# SRB2 Mediator of RNA polymerase II transcription subunit 20, Saccharomyces cerevisiae

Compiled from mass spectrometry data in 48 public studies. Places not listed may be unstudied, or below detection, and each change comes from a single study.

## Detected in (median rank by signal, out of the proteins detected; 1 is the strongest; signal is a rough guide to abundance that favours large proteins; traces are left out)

* cultured cells  #2000 of 3700 (45 studies, middle half 1600 to 2200)

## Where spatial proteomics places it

* cytosol (UniProt gives nucleus)  yeast cells

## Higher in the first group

* nitrogen limitation (C/N 30) vs carbon limitation — Saccharomyces cerevisiae chemostat cultures at dilution rate 0.2 per hour — 1.7-fold (n=2)
* nitrogen limitation (C/N 50) vs carbon limitation — Saccharomyces cerevisiae chemostat cultures at dilution rate 0.2 per hour — 1.9-fold (n=2)
* 37 °C for 60 min vs 25 °C, Hsf1-depleted Msn2/4-deleted cells — Saccharomyces cerevisiae cells — 2-fold (n=3)
* Hsf1 depletion with Msn2/Msn4 deletion vs wild type, at 37 °C for 60 min — Saccharomyces cerevisiae cells — 2.1-fold (n=3)
* spe1 deletion vs wild type, both under 6 h nitrogen starvation — Saccharomyces cerevisiae BY4741 yeast cells — 1.6-fold (n=4)
* prior heat shock vs no heat shock, 1 h glucose starvation with antimycin A — haploid Saccharomyces cerevisiae cells grown in SCD medium — 1.8-fold (n=4)

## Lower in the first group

* tunicamycin (4 h) vs untreated — wild-type Saccharomyces cerevisiae cells grown in SCD medium — 1.6-fold (n=4)
* NatA knockout vs wild type, both grown on glycerol — BY4741 yeast cells — 1.6-fold (n=3)

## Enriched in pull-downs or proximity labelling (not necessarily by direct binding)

* DestniID-Odc1 proximity labeling vs empty-vector control — streptavidin pull-downs of desthiobiotin-labeled proteins from Saccharomyces cerevisiae cells — quantified only in DestniID-Odc1 (n=3)